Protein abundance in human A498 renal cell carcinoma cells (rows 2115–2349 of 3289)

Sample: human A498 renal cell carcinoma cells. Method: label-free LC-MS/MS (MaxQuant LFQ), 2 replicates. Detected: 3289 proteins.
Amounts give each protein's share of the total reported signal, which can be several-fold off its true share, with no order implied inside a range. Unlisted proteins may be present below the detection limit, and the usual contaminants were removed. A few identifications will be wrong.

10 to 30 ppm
ABCD3 (ATP-binding cassette sub-family D member 3); ABHD11 (sn-1-specific diacylglycerol lipase ABHD11); ABR (Active breakpoint cluster region-related protein); ACADS (Short-chain specific acyl-CoA dehydrogenase, mitochondrial); ACY1 (Aminoacylase-1); AHNAK2 (Protein AHNAK2); AKAP8 (A-kinase anchor protein 8); ALDH1A3 (Retinaldehyde dehydrogenase 3); ANKRD17 (Ankyrin repeat domain-containing protein 17); AP2S1 (AP-2 complex subunit sigma); AP3S1 (AP-3 complex subunit sigma-1); APIP (Methylthioribulose-1-phosphate dehydratase); ARFGAP2 (ADP-ribosylation factor GTPase-activating protein 2); ARFIP2 (Arfaptin-2); ARPC1A (Actin-related protein 2/3 complex subunit 1A); ASL (Argininosuccinate lyase); ATL2 (Atlastin-2); ATP5MF (ATP synthase F(0) complex subunit f, mitochondrial); AXL (Tyrosine-protein kinase receptor UFO).
BCAT1 (Branched-chain-amino-acid aminotransferase, cytosolic); C4B (Complement C4-B); C8orf33 (UPF0488 protein C8orf33); CAMK2G (Calcium/calmodulin-dependent protein kinase type II subunit gamma); CASP3 (Caspase-3); CBFB (Core-binding factor subunit beta); CDC20 (Cell division cycle protein 20 homolog); CDC27 (Cell division cycle protein 27 homolog); CDK5RAP3 (CDK5 regulatory subunit-associated protein 3); CEP170/CEP170P1 (Centrosomal protein of 170 kDa); CERS2 (Ceramide synthase 2); CHMP3 (Charged multivesicular body protein 3); CIP2A (Protein CIP2A); CLPTM1L (Lipid scramblase CLPTM1L); CNOT2 (CCR4-NOT transcription complex subunit 2); COX7A2 (Cytochrome c oxidase subunit 7A2, mitochondrial); CPSF7 (Cleavage and polyadenylation specificity factor subunit 7); CSTF2 (Cleavage stimulation factor subunit 2); CSTF3 (Cleavage stimulation factor subunit 3).
CTSC (Dipeptidyl peptidase 1); CTSL (Procathepsin L); CUL4A (Cullin-4A); CYBA (Cytochrome b-245 light chain); CYCS (Cytochrome c); CZIB (CXXC motif containing zinc binding protein); DAP3 (Small ribosomal subunit protein mS29); DARS2 (Aspartate--tRNA ligase, mitochondrial); DCK (Deoxycytidine kinase); DCPS (m7GpppX diphosphatase); DDX24 (ATP-dependent RNA helicase DDX24); DHX30 (ATP-dependent RNA helicase DHX30); DIABLO (Diablo IAP-binding mitochondrial protein); DNAJB12 (DnaJ homolog subfamily B member 12); DNAJC10 (DnaJ homolog subfamily C member 10); DNTTIP2 (Deoxynucleotidyltransferase terminal-interacting protein 2); DOHH (Deoxyhypusine hydroxylase); DPP4 (Dipeptidyl peptidase 4); DTD1 (D-aminoacyl-tRNA deacylase 1).
EIF2B3 (Translation initiation factor eIF2B subunit gamma); EIF4E2 (Eukaryotic translation initiation factor 4E type 2); ENOPH1 (Enolase-phosphatase E1); EXOC4 (Exocyst complex component 4); EXOSC8 (Exosome complex component RRP43); FAM107B (Protein FAM107B); FAM50A/FAM50B (Protein FAM50A); FAM91A1 (Protein FAM91A1); FAR1 (Fatty acyl-CoA reductase 1); FASTKD2 (FAST kinase domain-containing protein 2, mitochondrial); FHOD1 (FH1/FH2 domain-containing protein 1); FKBP11 (Peptidyl-prolyl cis-trans isomerase FKBP11); FKBP5 (Peptidyl-prolyl cis-trans isomerase FKBP5); FNDC3B (Fibronectin type III domain-containing protein 3B); FOXK1 (Forkhead box protein K1); GAK (Cyclin-G-associated kinase); GALNT7 (N-acetylgalactosaminyltransferase 7); GATAD2B (Transcriptional repressor p66-beta); GET4 (Golgi to ER traffic protein 4 homolog).
GMPPA (Mannose-1-phosphate guanylyltransferase regulatory subunit alpha); GOLM1 (Golgi membrane protein 1); GPATCH4 (G patch domain-containing protein 4); GPRC5C (G-protein coupled receptor family C group 5 member C); GSDMD (Gasdermin-D); GSDME (Gasdermin-E); GTF3C1 (General transcription factor 3C polypeptide 1); GTF3C4 (General transcription factor 3C polypeptide 4); HDDC2 (5'-deoxynucleotidase HDDC2); HIBADH (3-hydroxyisobutyrate dehydrogenase, mitochondrial); IAH1 (Isoamyl acetate-hydrolyzing esterase 1 homolog); IKBKG (NF-kappa-B essential modulator); ILKAP (Integrin-linked kinase-associated serine/threonine phosphatase 2C); IRGQ (Immunity-related GTPase family Q protein); ISG15 (Ubiquitin-like protein ISG15); ISOC1 (Isochorismatase domain-containing protein 1); JCAD (Junctional cadherin 5-associated protein); KIF21A/KIF27/KIF7 (Kinesin-like protein KIF21A); KIF2A (Kinesin-like protein KIF2A).
KIFC1 (Kinesin-like protein KIFC1); KPNA6/KPNA5 (Importin subunit alpha-7); KRR1 (KRR1 small subunit processome component homolog); L1CAM (Neural cell adhesion molecule L1); LAMP2 (Lysosome-associated membrane glycoprotein 2); LAMTOR3 (Ragulator complex protein LAMTOR3); LRBA (Lipopolysaccharide-responsive and beige-like anchor protein); LRP12 (Low-density lipoprotein receptor-related protein 12); LUZP1 (Leucine zipper protein 1); LXN (Latexin); MAK16 (Protein MAK16 homolog); MAP1S (Microtubule-associated protein 1S); MAP2K3 (Dual specificity mitogen-activated protein kinase kinase 3); MAP7D1 (MAP7 domain-containing protein 1); MARCKSL1 (MARCKS-related protein); MCAT (Malonyl-CoA-acyl carrier protein transacylase, mitochondrial); MFAP1 (Microfibrillar-associated protein 1); MIX23 (Protein MIX23); MLKL (Mixed lineage kinase domain-like protein).
MPHOSPH10 (U3 small nucleolar ribonucleoprotein protein MPP10); MPP1 (55 kDa erythrocyte membrane protein); MPST (3-mercaptopyruvate sulfurtransferase); MRI1 (Methylthioribose-1-phosphate isomerase); MRPL13 (Large ribosomal subunit protein uL13m); MRPL14 (Large ribosomal subunit protein uL14m); MRPL17 (Large ribosomal subunit protein bL17m); MRPL3 (Large ribosomal subunit protein uL3m); MRPL44 (Large ribosomal subunit protein mL44); MRPL53 (Large ribosomal subunit protein mL53); MRPS2 (Small ribosomal subunit protein uS2m); MRPS27 (Small ribosomal subunit protein mS27); MRPS28 (Small ribosomal subunit protein bS1m); MTX1 (Metaxin-1); MYO18A (Unconventional myosin-XVIIIa); NCBP1 (Nuclear cap-binding protein subunit 1); NDUFA13 (NADH dehydrogenase [ubiquinone] 1 alpha subcomplex subunit 13); NDUFA2 (NADH dehydrogenase [ubiquinone] 1 alpha subcomplex subunit 2); NDUFB1 (NADH dehydrogenase [ubiquinone] 1 beta subcomplex subunit 1).
NDUFB4 (NADH dehydrogenase [ubiquinone] 1 beta subcomplex subunit 4); NECAP2 (Adaptin ear-binding coat-associated protein 2); NEFM (Neurofilament medium polypeptide); NELFE (Negative elongation factor E); NEXN (Nexilin); NFKB1 (Nuclear factor NF-kappa-B p105 subunit); NOL3 (Nucleolar protein 3); NOL9 (Polynucleotide 5'-hydroxyl-kinase NOL9); NOP53 (Ribosome biogenesis protein NOP53); NPEPL1 (Probable aminopeptidase NPEPL1); NSUN5/NSUN5P2/NSUN5P1 (28S rRNA (cytosine-C(5))-methyltransferase); NT5C2 (Cytosolic purine 5'-nucleotidase); NUBP1 (Cytosolic Fe-S cluster assembly factor NUBP1); NUCKS1 (Nuclear ubiquitous casein and cyclin-dependent kinase substrate 1); NUDT1 (Oxidized purine nucleoside triphosphate hydrolase); OSBPL8/OSBPL5 (Oxysterol-binding protein-related protein 8); OVCA2 (Esterase OVCA2); P3H2 (Prolyl 3-hydroxylase 2); PACSIN3 (Protein kinase C and casein kinase substrate in neurons protein 3).
PARD3 (Partitioning defective 3 homolog); PCYOX1 (Prenylcysteine oxidase 1); PDP1 ([Pyruvate dehydrogenase [acetyl-transferring]]-phosphatase 1, mitochondrial); PHAX (Phosphorylated adapter RNA export protein); PIP4K2A (Phosphatidylinositol 5-phosphate 4-kinase type-2 alpha); PIP4K2C (Phosphatidylinositol 5-phosphate 4-kinase type-2 gamma); PLCG1 (1-phosphatidylinositol 4,5-bisphosphate phosphodiesterase gamma-1); PNO1 (RNA-binding protein PNO1); POLDIP3 (Polymerase delta-interacting protein 3); POLE3 (DNA polymerase epsilon subunit 3); POLR1A (DNA-directed RNA polymerase I subunit RPA1); POLR2A (DNA-directed RNA polymerase II subunit RPB1); PPAN (Suppressor of SWI4 1 homolog); PPM1B (Protein phosphatase 1B); PPM1F (Protein phosphatase 1F); PPP4R1 (Serine/threonine-protein phosphatase 4 regulatory subunit 1); PRKRA (Interferon-inducible double-stranded RNA-dependent protein kinase activator A); PRRC1 (Protein PRRC1); PSMB10 (Proteasome subunit beta type-10).
PTP4A2 (Protein tyrosine phosphatase type IVA 2); PTPRF (Receptor-type tyrosine-protein phosphatase F); PWP2 (Periodic tryptophan protein 2 homolog); PYM1 (Partner of Y14 and mago); RAB11FIP1 (Rab11 family-interacting protein 1); RAB32 (Ras-related protein Rab-32); RBM15 (RNA-binding protein 15); RELA (Transcription factor p65); RFFL (E3 ubiquitin-protein ligase rififylin); RNF126 (E3 ubiquitin-protein ligase RNF126); RPAP3 (RNA polymerase II-associated protein 3); RPF2 (Ribosome production factor 2 homolog); RPS6KA3/RPS6KA6 (Ribosomal protein S6 kinase alpha-3); RRM2B (Ribonucleoside-diphosphate reductase subunit M2 B); RRP7A (Ribosomal RNA-processing protein 7 homolog A); RRP8 (Ribosomal RNA-processing protein 8); RUFY1 (RUN and FYVE domain-containing protein 1); S100A16 (Protein S100-A16); SAMHD1 (Deoxynucleoside triphosphate triphosphohydrolase SAMHD1).
SEH1L (Nucleoporin SEH1); SELENBP1 (Methanethiol oxidase); SF3A2 (Splicing factor 3A subunit 2); SH3BP4 (SH3 domain-binding protein 4); SH3GLB1 (Endophilin-B1); SIRPA/SIRPB1/SIRPG (Tyrosine-protein phosphatase non-receptor type substrate 1); SLC25A10 (Mitochondrial dicarboxylate carrier); SLC4A4 (Electrogenic sodium bicarbonate cotransporter 1); SMARCE1 (SWI/SNF-related matrix-associated actin-dependent regulator of chromatin subfamily E member 1); SMPD4 (Sphingomyelin phosphodiesterase 4); SNRPB2 (U2 small nuclear ribonucleoprotein B''); SNTB2 (Beta-2-syntrophin); SNX27 (Sorting nexin-27); SP100/SP140L (Nuclear autoantigen Sp-100); SPTLC2 (Serine palmitoyltransferase 2); SRA1 (Steroid receptor RNA activator 1); SUCLA2 (Succinate--CoA ligase [ADP-forming] subunit beta, mitochondrial); SUPT4H1 (Transcription elongation factor SPT4); SYNPO (Synaptopodin).
TACC1 (Transforming acidic coiled-coil-containing protein 1); TACC3 (Transforming acidic coiled-coil-containing protein 3); TBC1D13 (TBC1 domain family member 13); TFB2M (Dimethyladenosine transferase 2, mitochondrial); TFPI2 (Tissue factor pathway inhibitor 2); TGFBI (Transforming growth factor-beta-induced protein ig-h3); TMED2 (Transmembrane emp24 domain-containing protein 2); TPMT (Thiopurine S-methyltransferase); TRIOBP (TRIO and F-actin-binding protein); TRMT1 (tRNA (guanine(26)-N(2))-dimethyltransferase); TTC27 (Tetratricopeptide repeat protein 27); UBE3C (Ubiquitin-protein ligase E3C); UFL1 (E3 UFM1-protein ligase 1); USP47 (Ubiquitin carboxyl-terminal hydrolase 47); UTP18 (U3 small nucleolar RNA-associated protein 18 homolog); VCPIP1 (Deubiquitinating protein VCPIP1); VPS28 (Vacuolar protein sorting-associated protein 28 homolog); WASF2 (Actin-binding protein WASF2); WFS1 (Wolframin).
WNK1/WNK4 (Serine/threonine-protein kinase WNK1); ZC3HC1 (Zinc finger C3HC-type protein 1); ZFAND1 (AN1-type zinc finger protein 1); ZFAND5 (AN1-type zinc finger protein 5); ZFPL1 (Zinc finger protein-like 1); ZNF326 (DBIRD complex subunit ZNF326); ZNRD2 (Protein ZNRD2).